Title: TXNRD1 – Thioredoxin reductase 1 in Canis lupus [A0A5F4CG52]

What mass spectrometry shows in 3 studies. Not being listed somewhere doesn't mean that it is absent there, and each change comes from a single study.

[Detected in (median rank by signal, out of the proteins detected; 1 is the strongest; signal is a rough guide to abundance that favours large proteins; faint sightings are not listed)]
* endothelial colony-forming cells; no. 600 of 7200 (1 study)
* mammary tumor; no. 830 of 2000 (1 study)

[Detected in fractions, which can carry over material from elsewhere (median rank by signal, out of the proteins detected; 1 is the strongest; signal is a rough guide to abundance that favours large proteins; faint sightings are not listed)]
* cecum, mucus; no. 510 of 2700 (1 study)
* distal colon, mucus; no. 590 of 3600 (1 study)
* ileum, mucus; no. 580 of 3100 (1 study)
* proximal colon, mucus; no. 660 of 3200 (1 study)
* duodenum, mucus; no. 730 of 3300 (1 study)
* jejunum, mucus; no. 780 of 3500 (1 study)